ARHGAP17 (Rho GTPase activating protein 17), Chlorocebus sabaeus

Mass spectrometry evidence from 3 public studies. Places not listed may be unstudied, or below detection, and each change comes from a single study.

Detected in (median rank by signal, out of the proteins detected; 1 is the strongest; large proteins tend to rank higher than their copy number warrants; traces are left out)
- Vero E6 cells (Chlorocebus sabaeus with Severe acute respiratory syndrome coronavirus 2)  rank 1700 of 5200 (2 studies, 630 to 2700)
- COS-7 cells  rank 3300 of 7900 (1 study)
- Vero E6 cells  rank 3000 of 6100 (1 study)